## Metabolites in fasting serum of healthy adults by GC-TOF mass spectrometry

Serum was drawn after an 8-hour fast from healthy adults with normal glucose tolerance, matched for age, sex and body mass index. The volunteers were recruited to compare carriers of different versions of a genetic variant linked to schizophrenia and type 2 diabetes. Here all samples are considered together. Metabolites were extracted with methanol–chloroform, chemically derivatized and measured by gas chromatography–time-of-flight mass spectrometry, which suits small polar compounds such as amino acids, organic acids and sugars.

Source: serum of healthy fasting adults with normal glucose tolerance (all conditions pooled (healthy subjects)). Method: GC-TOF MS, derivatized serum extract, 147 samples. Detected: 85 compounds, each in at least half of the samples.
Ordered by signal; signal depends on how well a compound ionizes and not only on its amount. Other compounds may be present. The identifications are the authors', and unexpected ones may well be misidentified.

| rank | metabolite | seen in |
| --- | --- | --- |
| 1 | Alanine | 147/147 |
| 2 | Cholesterol | 147/147 |
| 3 | 5-Oxoproline | 147/147 |
| 4 | Valine | 141/147 |
| 5 | Proline | 147/147 |
| 6 | Leucine | 139/147 |
| 7 | Palmitic acid | 147/147 |
| 8 | Oxalic acid | 93/147 |
| 9 | Lysine | 147/147 |
| 10 | Glycine | 147/147 |
| 11 | Urea | 147/147 |
| 12 | Ornithine | 137/147 |
| 13 | Serine | 147/147 |
| 14 | Stearic acid | 147/147 |
| 15 | Fructose | 147/147 |
| 16 | Tyrosine | 136/147 |
| 17 | Tryptophan | 147/147 |
| 18 | 1,5-Anhydroglucitol | 147/147 |
| 19 | Glycerol | 146/147 |
| 20 | Phenylalanine | 147/147 |
| 21 | 2-Hydroxybutyric acid | 147/147 |
| 22 | Creatinine | 147/147 |
| 23 | Threonine | 147/147 |
| 24 | Glutamic acid | 147/147 |
| 25 | 2-Aminobutyric acid | 147/147 |
| 26 | Glucose | 147/147 |
| 27 | Citrulline | 147/147 |
| 28 | 3-Hydroxyisobutyric acid | 137/147 |
| 29 | Aspartic acid | 147/147 |
| 30 | myo-Inositol | 147/147 |
| 31 | Succinic acid | 147/147 |
| 32 | Ribose | 147/147 |
| 33 | 3-Amino-2-piperidone | 147/147 |
| 34 | Cellobiose | 147/147 |
| 35 | Glyceric acid | 147/147 |
| 36 | Uridine | 134/147 |
| 37 | Uric acid | 140/147 |
| 38 | FA 18:2 | 141/147 |
| 39 | GABA | 144/147 |
| 40 | Aminomalonic acid | 81/147 |
| 41 | Pyroglutamic acid | 95/147 |
| 42 | Ethanolamine | 147/147 |
| 43 | Asparagine | 136/147 |
| 44 | Hypoxanthine | 146/147 |
| 45 | Deoxyhexose | 147/147 |
| 46 | Arachidonic acid | 145/147 |
| 47 | Glycerol phosphate | 147/147 |
| 48 | Histidine | 146/147 |
| 49 | Hexanoic acid | 146/147 |
| 50 | Threitol | 143/147 |
| 51 | Methyl palmitate | 141/147 |
| 52 | Elaidic acid | 142/147 |
| 53 | FA 22:6 | 90/147 |
| 54 | Homocysteine | 147/147 |
| 55 | Allantoin | 145/147 |
| 56 | Benzoic acid | 143/147 |
| 57 | p-Cresol | 129/147 |
| 58 | Cystine | 145/147 |
| 59 | Fumaric acid | 146/147 |
| 60 | 3-Hydroxyisovaleric acid | 142/147 |
| 61 | Ribitol | 104/147 |
| 62 | Pyruvic acid | 121/147 |
| 63 | Pseudouridine | 146/147 |
| 64 | 2,4-Dihydroxybutanoic acid | 135/147 |
| 65 | Threonic acid | 147/147 |
| 66 | FA 20:5 | 147/147 |
| 67 | Glutaric acid | 135/147 |
| 68 | Pipecolic acid | 147/147 |
| 69 | 2,3-Dihydroxybutanoic acid | 144/147 |
| 70 | FA 9:0 | 147/147 |
| 71 | FA 18:3 | 140/147 |
| 72 | 2-Oxoglutaric acid | 96/147 |
| 73 | Malic acid | 147/147 |
| 74 | Erythrose | 147/147 |
| 75 | Gluconic acid | 146/147 |
| 76 | Inosine | 98/147 |
| 77 | 2,3-Dihydroxyhexadecanoic acid | 142/147 |
| 78 | Gluconolactone | 109/147 |
| 79 | Galactose | 83/147 |
| 80 | Maltose | 114/147 |
| 81 | Arabitol | 137/147 |
| 82 | MG 18:0 | 134/147 |
| 83 | N-Acetylaspartic acid | 103/147 |
| 84 | Glyceraldehyde | 106/147 |
| 85 | Oleic acid | 125/147 |

Amino acids lead the list, especially alanine, valine, proline and leucine, together with cholesterol, 5-oxoproline and urea, as expected for blood serum. Derivatized sugars can give several peaks and similar isomers are easily confused, so assignments among hexoses should be read cautiously.